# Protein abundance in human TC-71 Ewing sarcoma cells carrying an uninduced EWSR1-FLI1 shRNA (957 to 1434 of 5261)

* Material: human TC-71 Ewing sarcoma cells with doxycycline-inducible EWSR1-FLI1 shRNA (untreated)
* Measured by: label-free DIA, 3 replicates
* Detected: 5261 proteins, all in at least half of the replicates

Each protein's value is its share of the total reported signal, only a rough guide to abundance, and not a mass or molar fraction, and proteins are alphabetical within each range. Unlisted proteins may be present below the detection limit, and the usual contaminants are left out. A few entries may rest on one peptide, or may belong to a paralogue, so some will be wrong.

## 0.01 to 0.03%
symbol	description
ACBD3	Golgi resident protein GCP60
ACO1	Cytoplasmic aconitate hydratase
ACTA1	Actin, alpha skeletal muscle
ACTL6A	Actin-like protein 6A
ADNP	Activity-dependent neuroprotector homeobox protein
AFG3L2	Mitochondrial inner membrane m-AAA protease component AFG3L2
AGPS	Alkyldihydroxyacetonephosphate synthase, peroxisomal
AIMP1	Aminoacyl tRNA synthase complex-interacting multifunctional protein 1
AKR1A1	Aldo-keto reductase family 1 member A1
ALDH16A1	Aldehyde dehydrogenase family 16 member A1
ALDH1A1	Aldehyde dehydrogenase 1A1
ALDH1L2	Mitochondrial 10-formyltetrahydrofolate dehydrogenase
ALDH3A2	Aldehyde dehydrogenase family 3 member A2
AMPD2	AMP deaminase 2
AP1B1	AP-1 complex subunit beta-1
AP1G1	AP-1 complex subunit gamma-1
AP2A2	AP-2 complex subunit alpha-2
AP2M1	AP-2 complex subunit mu
AP3B1	AP-3 complex subunit beta-1
APOOL	MICOS complex subunit MIC27
APRT	Adenine phosphoribosyltransferase
AQR	RNA helicase aquarius
ARF4	ADP-ribosylation factor 4
ARHGAP35	Rho GTPase-activating protein 35
ARHGEF1	Rho guanine nucleotide exchange factor 1
ARID1A	AT-rich interactive domain-containing protein 1A
ARIH2	E3 ubiquitin-protein ligase ARIH2
ARPC1B	Actin-related protein 2/3 complex subunit 1B
ARPC3	Actin-related protein 2/3 complex subunit 3
ASAP2	Arf-GAP with SH3 domain, ANK repeat and PH domain-containing protein 2
ASCC3	Activating signal cointegrator 1 complex subunit 3
ASS1	Argininosuccinate synthase
ATAD3A	ATPase family AAA domain-containing protein 3A
ATL3	Atlastin-3
ATP1B3	Sodium/potassium-transporting ATPase subunit beta-3
ATP5MF	ATP synthase F(0) complex subunit f, mitochondrial
ATP5MK	ATP synthase F(0) complex subunit k, mitochondrial
ATP6V1B2	V-type proton ATPase subunit B, brain isoform
ATP6V1C1	V-type proton ATPase subunit C 1
BAZ2A	Bromodomain adjacent to zinc finger domain protein 2A
BCAP31	B-cell receptor-associated protein 31
BCCIP	BRCA2 and CDKN1A-interacting protein
BLMH	Bleomycin hydrolase
BMS1	Ribosome biogenesis protein BMS1 homolog
BOD1L1	Biorientation of chromosomes in cell division protein 1-like 1
BPNT1	3'(2'),5'-bisphosphate nucleotidase 1
BTF3L4	Transcription factor BTF3 homolog 4
BYSL	Bystin
CALU	Calumenin
CAMSAP2	Calmodulin-regulated spectrin-associated protein 2
CAPZA2	F-actin-capping protein subunit alpha-2
CARS1	Cysteine--tRNA ligase, cytoplasmic
CAT	Catalase
CBX3	Chromobox protein homolog 3
CBX5	Chromobox protein homolog 5
CCAR1	Cell division cycle and apoptosis regulator protein 1
CCDC47	PAT complex subunit CCDC47
CCT6B	T-complex protein 1 subunit zeta-2
CDV3	Protein CDV3 homolog
CEBPZ	CCAAT/enhancer-binding protein zeta
CHERP	Calcium homeostasis endoplasmic reticulum protein
CHMP5	Charged multivesicular body protein 5
CHORDC1	Cysteine and histidine-rich domain-containing protein 1
CIAPIN1	Anamorsin
CIRBP	Cold-inducible RNA-binding protein
CLPX	ATP-dependent clpX-like chaperone, mitochondrial
CMBL	Carboxymethylenebutenolidase homolog
CNOT1	CCR4-NOT transcription complex subunit 1
COPE	Coatomer subunit epsilon
COPS2	COP9 signalosome complex subunit 2
COPS3	COP9 signalosome complex subunit 3
COPS4	COP9 signalosome complex subunit 4
COPZ1	Coatomer subunit zeta-1
CORO1B	Coronin-1B
CPNE1	Copine-1
CPSF1	Cleavage and polyadenylation specificity factor subunit 1
CPSF2	Cleavage and polyadenylation specificity factor subunit 2
CPSF3	Cleavage and polyadenylation specificity factor subunit 3
CPSF7	Cleavage and polyadenylation specificity factor subunit 7
CSTF3	Cleavage stimulation factor subunit 3
CTNNA1	Catenin alpha-1
CYC1	Cytochrome c1, heme protein, mitochondrial
CYFIP1	Cytoplasmic FMR1-interacting protein 1
DAP3	Small ribosomal subunit protein mS29
DARS2	Aspartate--tRNA ligase, mitochondrial
DCTN1	Dynactin subunit 1
DCTN2	Dynactin subunit 2
DDX24	ATP-dependent RNA helicase DDX24
DDX27	Probable ATP-dependent RNA helicase DDX27
DECR1	2,4-dienoyl-CoA reductase [(3E)-enoyl-CoA-producing], mitochondrial
DEK	Protein DEK
DENND4A	C-myc promoter-binding protein
DHX36	ATP-dependent DNA/RNA helicase DHX36
DIABLO	Diablo IAP-binding mitochondrial protein
DNAJB11	DnaJ homolog subfamily B member 11
DNAJB4	DnaJ homolog subfamily B member 4
DNAJC13	DnaJ homolog subfamily C member 13
DNAJC2	DnaJ homolog subfamily C member 2
DNAJC8	DnaJ homolog subfamily C member 8
DNAJC9	DnaJ homolog subfamily C member 9
DOHH	Deoxyhypusine hydroxylase
DPYD	Dihydropyrimidine dehydrogenase [NADP(+)]
DRG1	Developmentally-regulated GTP-binding protein 1
DSP	Desmoplakin
DSTN	Destrin
DYNC1LI2	Cytoplasmic dynein 1 light intermediate chain 2
ECH1	Delta(3,5)-Delta(2,4)-dienoyl-CoA isomerase, mitochondrial
ECHS1	Enoyl-CoA hydratase, mitochondrial
EDC4	Enhancer of mRNA-decapping protein 4
EDF1	Endothelial differentiation-related factor 1
EHMT2	Histone-lysine N-methyltransferase EHMT2
EIF2B1	Translation initiation factor eIF2B subunit alpha
EIF2B3	Translation initiation factor eIF2B subunit gamma
EIF2B4	Translation initiation factor eIF2B subunit delta
EIF2B5	Translation initiation factor eIF2B subunit epsilon
EIF3K	Eukaryotic translation initiation factor 3 subunit K
EIF4E	Eukaryotic translation initiation factor 4E
EIF4G3	Eukaryotic translation initiation factor 4 gamma 3
EIF4H	Eukaryotic translation initiation factor 4H
ELP2	Elongator complex protein 2
EMD	Emerin
ETFA	Electron transfer flavoprotein subunit alpha, mitochondrial
ETFB	Electron transfer flavoprotein subunit beta
EXOSC6	Exosome complex component MTR3
EXOSC9	Exosome complex component RRP45
FBLL1	RNA 2'-O-methyltransferase FBLL1
FBXO38	F-box only protein 38
FECH	Ferrochelatase, mitochondrial
FKBP10	Peptidyl-prolyl cis-trans isomerase FKBP10
FLII	Protein flightless-1 homolog
GAA	Lysosomal alpha-glucosidase
GAPVD1	GTPase-activating protein and VPS9 domain-containing protein 1
GATAD2B	Transcriptional repressor p66-beta
GINS1	DNA replication complex GINS protein PSF1
GLOD4	Glyoxalase domain-containing protein 4
GLS	Glutaminase kidney isoform, mitochondrial
GLUD1	Glutamate dehydrogenase 1, mitochondrial
GNB1	Guanine nucleotide-binding protein G(I)/G(S)/G(T) subunit beta-1
GNL3	Guanine nucleotide-binding protein-like 3
GOLGB1	Golgin subfamily B member 1
GPD2	Glycerol-3-phosphate dehydrogenase, mitochondrial
GPX7	Glutathione peroxidase 7
GRSF1	G-rich sequence factor 1
GRWD1	Glutamate-rich WD repeat-containing protein 1
GSTM2	Glutathione S-transferase Mu 2
GTF2F1	General transcription factor IIF subunit 1
GYS1	Glycogen [starch] synthase, muscle
H1-10	Histone H1.10
HACD3	Very-long-chain (3R)-3-hydroxyacyl-CoA dehydratase 3
HARS1	Histidine--tRNA ligase, cytoplasmic
HDHD5	Haloacid dehalogenase-like hydrolase domain-containing 5
HM13	Signal peptide peptidase
HNRNPAB	Heterogeneous nuclear ribonucleoprotein A/B
HP1BP3	Heterochromatin protein 1-binding protein 3
HSD17B4	Peroxisomal multifunctional enzyme type 2
HTATSF1	17S U2 SnRNP complex component HTATSF1
IDH3B	Isocitrate dehydrogenase [NAD] subunit beta, mitochondrial
IGF2BP2	Insulin-like growth factor 2 mRNA-binding protein 2
IKBIP	Inhibitor of nuclear factor kappa-B kinase-interacting protein
ILVBL	2-hydroxyacyl-CoA lyase 2
IPO9	Importin-9
ITPR2	Inositol 1,4,5-trisphosphate-gated calcium channel ITPR2
KANK2	KN motif and ankyrin repeat domain-containing protein 2
KDSR	3-ketodihydrosphingosine reductase
LAMB2	Laminin subunit beta-2
LANCL1	Glutathione S-transferase LANCL1
LRATD2	Protein LRATD2
LRRC40	Leucine-rich repeat-containing protein 40
LSS	Lanosterol synthase
LUC7L3	Luc7-like protein 3
LYAR	Cell growth-regulating nucleolar protein
MACROH2A2	Core histone macro-H2A.2
MAGED2	Melanoma-associated antigen D2
MAGI1	Membrane-associated guanylate kinase, WW and PDZ domain-containing protein 1
MAK16	Protein MAK16 homolog
MAN2C1	Alpha-mannosidase 2C1
MAP1A	Microtubule-associated protein 1A
MAPK1	Mitogen-activated protein kinase 1
MAT2B	Methionine adenosyltransferase 2 subunit beta
MCTS1	Malignant T-cell-amplified sequence 1
MDC1	Mediator of DNA damage checkpoint protein 1
ME2	NAD-dependent malic enzyme, mitochondrial
MEMO1	Protein MEMO1
MGST1	Microsomal glutathione S-transferase 1
MICOS13	MICOS complex subunit MIC13
MMS22L	Protein MMS22-like
MOV10	Helicase MOV-10
MPHOSPH10	U3 small nucleolar ribonucleoprotein protein MPP10
MRI1	Methylthioribose-1-phosphate isomerase
MRPL39	Large ribosomal subunit protein mL39
MRPL45	Large ribosomal subunit protein mL45
MRPS2	Small ribosomal subunit protein uS2m
MRPS9	Small ribosomal subunit protein uS9m
MTCH2	Mitochondrial carrier homolog 2
MTHFD2	Bifunctional methylenetetrahydrofolate dehydrogenase/cyclohydrolase, mitochondrial
MYO1C	Unconventional myosin-Ic
MZT1	Mitotic-spindle organizing protein 1
NAA50	N-alpha-acetyltransferase 50
NACA2	Nascent polypeptide-associated complex subunit alpha-2
NADSYN1	Glutamine-dependent NAD(+) synthetase
NAE1	NEDD8-activating enzyme E1 regulatory subunit
NAMPT	Nicotinamide phosphoribosyltransferase
NCAPG	Condensin complex subunit 3
NCBP1	Nuclear cap-binding protein subunit 1
NCKAP1	Nck-associated protein 1
NDUFA10	NADH dehydrogenase [ubiquinone] 1 alpha subcomplex subunit 10, mitochondrial
NDUFA9	NADH dehydrogenase [ubiquinone] 1 alpha subcomplex subunit 9, mitochondrial
NDUFB11	NADH dehydrogenase [ubiquinone] 1 beta subcomplex subunit 11, mitochondrial
NIFK	MKI67 FHA domain-interacting nucleolar phosphoprotein
NLE1	Notchless protein homolog 1
NME2	Nucleoside diphosphate kinase B
NMT1	Glycylpeptide N-tetradecanoyltransferase 1
NOC2L	Nucleolar complex protein 2 homolog
NOL11	Nucleolar protein 11
NOL6	Nucleolar protein 6
NOP14	Nucleolar protein 14
NSDHL	Sterol-4-alpha-carboxylate 3-dehydrogenase, decarboxylating
NSFL1C	NSFL1 cofactor p47
NT5C	5'(3')-deoxyribonucleotidase, cytosolic type
NUP107	Nuclear pore complex protein Nup107
NUP160	Nuclear pore complex protein Nup160
NUP214	Nuclear pore complex protein Nup214
NXF1	Nuclear RNA export factor 1
OAT	Ornithine aminotransferase, mitochondrial
OBSL1	Obscurin-like protein 1
OGA	Protein O-GlcNAcase
OGT	UDP-N-acetylglucosamine--peptide N-acetylglucosaminyltransferase 110 kDa subunit
OPA1	Dynamin-like GTPase OPA1, mitochondrial
OR1M1	Olfactory receptor 1M1
OXSR1	Serine/threonine-protein kinase OSR1
PABPC4	Polyadenylate-binding protein 4
PABPN1	Polyadenylate-binding protein 2
PADI2	Protein-arginine deiminase type-2
PAFAH1B1	Platelet-activating factor acetylhydrolase IB subunit beta
PAFAH1B2	Platelet-activating factor acetylhydrolase IB subunit alpha2
PAIP1	Polyadenylate-binding protein-interacting protein 1
PAPSS1	Bifunctional 3'-phosphoadenosine 5'-phosphosulfate synthase 1
PARD3	Partitioning defective 3 homolog
PBK	Lymphokine-activated killer T-cell-originated protein kinase
PCDHGC4	Protocadherin gamma-C4
PDCD10	Programmed cell death protein 10
PDHA1	Pyruvate dehydrogenase E1 component subunit alpha, somatic form, mitochondrial
PDS5A	Sister chromatid cohesion protein PDS5 homolog A
PELP1	Proline-, glutamic acid- and leucine-rich protein 1
PFN2	Profilin-2
PGM2	Phosphopentomutase
PGP	Glycerol-3-phosphate phosphatase
PIGT	GPI-anchor transamidase component PIGT
PITPNB	Phosphatidylinositol transfer protein beta isoform
PITRM1	Presequence protease, mitochondrial
PKN2	Serine/threonine-protein kinase N2
PLCB4	1-phosphatidylinositol 4,5-bisphosphate phosphodiesterase beta-4
PLRG1	Pleiotropic regulator 1
PLXND1	Plexin-D1
PM20D2	Xaa-Arg dipeptidase
PMPCA	Mitochondrial-processing peptidase subunit alpha
PMPCB	Mitochondrial-processing peptidase subunit beta
PNPT1	Polyribonucleotide nucleotidyltransferase 1, mitochondrial
POLD1	DNA polymerase delta catalytic subunit
POLR1B	DNA-directed RNA polymerase I subunit RPA2
POP1	Ribonucleases P/MRP protein subunit POP1
POR	NADPH--cytochrome P450 reductase
PPA2	Inorganic pyrophosphatase 2, mitochondrial
PPAT	Amidophosphoribosyltransferase
PPCS	Phosphopantothenate--cysteine ligase
PPID	Peptidyl-prolyl cis-trans isomerase D
PPM1B	Protein phosphatase 1B
PPME1	Protein phosphatase methylesterase 1
PPP1CB	Serine/threonine-protein phosphatase PP1-beta catalytic subunit
PRKAR2A	cAMP-dependent protein kinase type II-alpha regulatory subunit
PRKCB	Protein kinase C beta type
PRPF3	U4/U6 small nuclear ribonucleoprotein Prp3
PRPF31	U4/U6 small nuclear ribonucleoprotein Prp31
PRPF6	Pre-mRNA-processing factor 6
PRPH	Peripherin
PRPS1	Ribose-phosphate pyrophosphokinase 1
PRPS2	Ribose-phosphate pyrophosphokinase 2
PSMB6	Proteasome subunit beta type-6
PSMB7	Proteasome subunit beta type-7
PSMD14	26S proteasome non-ATPase regulatory subunit 14
PSMD4	26S proteasome non-ATPase regulatory subunit 4
PSMD6	26S proteasome non-ATPase regulatory subunit 6
PSMD7	26S proteasome non-ATPase regulatory subunit 7
PSME1	Proteasome activator complex subunit 1
PSME2	Proteasome activator complex subunit 2
PSME3	Proteasome activator complex subunit 3
PSME4	Proteasome activator complex subunit 4
PSPC1	Paraspeckle component 1
PSPH	Phosphoserine phosphatase
PTBP2	Polypyrimidine tract-binding protein 2
PTCD3	Small ribosomal subunit protein mS39
PTPA	Serine/threonine-protein phosphatase 2A activator
PTPN1	Tyrosine-protein phosphatase non-receptor type 1
PUM3	Pumilio homolog 3
PYCR1	Pyrroline-5-carboxylate reductase 1, mitochondrial
PYCR3	Pyrroline-5-carboxylate reductase 3
PYGB	Glycogen phosphorylase, brain form
PYGL	Glycogen phosphorylase, liver form
RAB14	Ras-related protein Rab-14
RAB1A	Ras-related protein Rab-1A
RAB2A	Ras-related protein Rab-2A
RAB35	Ras-related protein Rab-35
RAD21	Double-strand-break repair protein rad21 homolog
RAD50	DNA repair protein RAD50
RAVER1	Ribonucleoprotein PTB-binding 1
RBM28	RNA-binding protein 28
RCOR1	REST corepressor 1
RECQL	ATP-dependent DNA helicase Q1
RFC2	Replication factor C subunit 2
RHOA	Transforming protein RhoA
RO60	RNA-binding protein RO60
RP2	Protein XRP2
RPF2	Ribosome production factor 2 homolog
RPL26	Large ribosomal subunit protein uL24
RPL7L1	Ribosomal protein uL30-like
RPRD2	Regulation of nuclear pre-mRNA domain-containing protein 2
RPS12	Small ribosomal subunit protein eS12
RPS27A	Ubiquitin-ribosomal protein eS31 fusion protein
RRP1	Ribosomal RNA processing protein 1 homolog A
RRS1	Ribosome biogenesis regulatory protein homolog
SAMM50	Sorting and assembly machinery component 50 homolog
SARNP	SAP domain-containing ribonucleoprotein
SCAMP3	Secretory carrier-associated membrane protein 3
SCFD1	Sec1 family domain-containing protein 1
SEC13	Protein SEC13 homolog
SEC23A	Protein transport protein Sec23A
SEC23IP	SEC23-interacting protein
SEC24C	Protein transport protein Sec24C
SEC61B	Protein transport protein Sec61 subunit beta
SEC63	Translocation protein SEC63 homolog
SEL1L	Protein sel-1 homolog 1
SEPTIN11	Septin-11
SFXN1	Sideroflexin-1
SHC1	SHC-transforming protein 1
SLC25A6	ADP/ATP translocase 3
SMARCA1	SWI/SNF-related matrix-associated actin-dependent regulator of chromatin subfamily A member 1
SMARCA4	SWI/SNF-related matrix-associated actin-dependent regulator of chromatin subfamily A member 4
SMARCB1	SWI/SNF-related matrix-associated actin-dependent regulator of chromatin subfamily B member 1
SNW1	SNW domain-containing protein 1
SNX1	Sorting nexin-1
SNX18	Sorting nexin-18
SNX9	Sorting nexin-9
SPAG9	C-Jun-amino-terminal kinase-interacting protein 4
SPCS2	Signal peptidase complex subunit 2
SRP54	Signal recognition particle subunit SRP54
SRPK1	SRSF protein kinase 1
SRRM1	Serine/arginine repetitive matrix protein 1
SRSF11	Serine/arginine-rich splicing factor 11
SRSF2	Serine/arginine-rich splicing factor 2
SSBP1	Single-stranded DNA-binding protein, mitochondrial
STAT3	Signal transducer and activator of transcription 3
STAT6	Signal transducer and activator of transcription 6
STRBP	Spermatid perinuclear RNA-binding protein
STT3A	Dolichyl-diphosphooligosaccharide--protein glycosyltransferase subunit STT3A
SYMPK	Symplekin
TBL3	Transducin beta-like protein 3
TBRG4	FAST kinase domain-containing protein 4
TCERG1	Transcription elongation regulator 1
TES	Testin
TGFBI	Transforming growth factor-beta-induced protein ig-h3
THOC2	THO complex subunit 2
THOP1	Thimet oligopeptidase
TIMM44	Mitochondrial import inner membrane translocase subunit TIM44
TIMM50	Mitochondrial import inner membrane translocase subunit TIM50
TJP1	Tight junction protein 1
TKFC	Triokinase/FMN cyclase
TMED10	Transmembrane emp24 domain-containing protein 10
TMT1B	Thiol S-methyltransferase TMT1B
TMX1	Thioredoxin-related transmembrane protein 1
TMX3	Protein disulfide-isomerase TMX3
TNC	Tenascin
TNPO3	Transportin-3
TOPBP1	DNA topoisomerase 2-binding protein 1
TPM4	Tropomyosin alpha-4 chain
TPT1	Translationally-controlled tumor protein
TRMT10C	tRNA methyltransferase 10 homolog C
TUBA4A	Tubulin alpha-4A chain
TUBA8	Tubulin alpha-8 chain
TUBAL3	Tubulin alpha chain-like 3
TXLNA	Alpha-taxilin
TXN	Thioredoxin
TYMS	Thymidylate synthase
UBA3	NEDD8-activating enzyme E1 catalytic subunit
UBE2I	SUMO-conjugating enzyme UBC9
UBE2M	NEDD8-conjugating enzyme Ubc12
UBE2O	(E3-independent) E2 ubiquitin-conjugating enzyme
UBR1	E3 ubiquitin-protein ligase UBR1
UBXN1	UBX domain-containing protein 1
UFD1	Ubiquitin recognition factor in ER-associated degradation protein 1
UFL1	E3 UFM1-protein ligase 1
UFM1	Ubiquitin-fold modifier 1
UGDH	UDP-glucose 6-dehydrogenase
UNC45A	Protein unc-45 homolog A
USP15	Ubiquitin carboxyl-terminal hydrolase 15
UTP11	Probable U3 small nucleolar RNA-associated protein 11
UTP4	U3 small nucleolar RNA-associated protein 4 homolog
UTRN	Utrophin
VASP	Vasodilator-stimulated phosphoprotein
VAT1	Synaptic vesicle membrane protein VAT-1 homolog
VBP1	Prefoldin subunit 3
VIRMA	Protein virilizer homolog
VWA8	von Willebrand factor A domain-containing protein 8
WAPL	Wings apart-like protein homolog
WBP11	WW domain-binding protein 11
WDR12	Ribosome biogenesis protein WDR12
WDR36	WD repeat-containing protein 36
WTAP	Pre-mRNA-splicing regulator WTAP
XPO7	Exportin-7
ZFR	Zinc finger RNA-binding protein
ZNF326	DBIRD complex subunit ZNF326
ZZEF1	Zinc finger ZZ-type and EF-hand domain-containing protein 1

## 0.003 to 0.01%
gene_name	protein_name
ACTR1A	Alpha-centractin
AKR1B1	Aldo-keto reductase family 1 member B1
ANXA11	Annexin A11
APOE	Apolipoprotein E
ARHGAP1	Rho GTPase-activating protein 1
BIRC6	Dual E2 ubiquitin-conjugating enzyme/E3 ubiquitin-protein ligase BIRC6
CAPNS1	Calpain small subunit 1
CCDC86	Coiled-coil domain-containing protein 86
CELF1	CUGBP Elav-like family member 1
CHLSN	Protein cholesin
CLASP1	CLIP-associating protein 1
CLNS1A	Methylosome subunit pICln
CSK	Tyrosine-protein kinase CSK
CYRIB	CYFIP-related Rac1 interactor B
DENR	Density-regulated protein
DUT	Deoxyuridine 5'-triphosphate nucleotidohydrolase, mitochondrial
EEF2K	Eukaryotic elongation factor 2 kinase
FAM98A	Protein FAM98A
GALK1	Galactokinase
GOLIM4	Golgi integral membrane protein 4
GPHN	Gephyrin
GRHPR	Glyoxylate reductase/hydroxypyruvate reductase
HGS	Hepatocyte growth factor-regulated tyrosine kinase substrate
HOOK3	Protein Hook homolog 3
HSPA14	Heat shock 70 kDa protein 14
IFIT3	Interferon-induced protein with tetratricopeptide repeats 3
INTS2	Integrator complex subunit 2
INTS3	Integrator complex subunit 3
KLC1	Kinesin light chain 1
LAS1L	Ribosomal biogenesis protein LAS1L
MMTAG2	Multiple myeloma tumor-associated protein 2
MRE11	Double-strand break repair protein MRE11
MRPS34	Small ribosomal subunit protein mS34
MTA1	Metastasis-associated protein MTA1
MYG1	MYG1 exonuclease
MYOM2	Myomesin-2
NCOR2	Nuclear receptor corepressor 2
NDRG3	Protein NDRG3
NFASC	Neurofascin
NHP2	H/ACA ribonucleoprotein complex subunit 2
NUP88	Nuclear pore complex protein Nup88
OSBP	Oxysterol-binding protein 1
OXCT1	Succinyl-CoA:3-ketoacid coenzyme A transferase 1, mitochondrial
P4HA1	Prolyl 4-hydroxylase subunit alpha-1
PAFAH1B3	Platelet-activating factor acetylhydrolase IB subunit alpha1
PDAP1	28 kDa heat- and acid-stable phosphoprotein
PRPF4	U4/U6 small nuclear ribonucleoprotein Prp4
PTK2B	Protein-tyrosine kinase 2-beta
PWP1	Periodic tryptophan protein 1 homolog
RAC1	Ras-related C3 botulinum toxin substrate 1
RAI14	Ankycorbin
RBM26	RNA-binding protein 26
RIC8A	Chaperone Ric-8A
RSU1	Ras suppressor protein 1
SIN3A	Paired amphipathic helix protein Sin3a
SLK	STE20-like serine/threonine-protein kinase
SMARCC2	SWI/SNF complex subunit SMARCC2
SMS	Spermine synthase
STMN1	Stathmin
SUCLG2	Succinate--CoA ligase [GDP-forming] subunit beta, mitochondrial
TASOR	Protein TASOR
TOMM34	Mitochondrial import receptor subunit TOM34
TUBGCP3	Gamma-tubulin complex component 3
UBE3A	Ubiquitin-protein ligase E3A
UROD	Uroporphyrinogen decarboxylase
VAPB	Vesicle-associated membrane protein-associated protein B/C
VPS4B	Vacuolar protein sorting-associated protein 4B